Mks1 MKS transition zone complex subunit 1, Rattus norvegicus

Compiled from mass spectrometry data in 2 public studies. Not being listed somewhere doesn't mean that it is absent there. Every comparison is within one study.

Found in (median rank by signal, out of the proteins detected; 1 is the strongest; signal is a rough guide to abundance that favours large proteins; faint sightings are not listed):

• INS-1E cells [rank 6300 of 10000 (1 study)]

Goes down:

• membrane-enriched fraction of rat L6 myoblast cell line differentiated into myotubes | 3 days of differentiation vs undifferentiated myoblasts | 1.8× (n=3)
• membrane-enriched fraction of rat L6 myoblast cell line differentiated into myotubes | 7-day myotubes vs undifferentiated myoblasts | 2.1× (n=3)

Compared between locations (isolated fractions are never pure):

• Rattus norvegicus INS-1E cells | membrane fraction vs total lysate | 1.8× higher (n=3)
• Rattus norvegicus INS-1E cells | nucleus vs total lysate | 2× higher (n=3)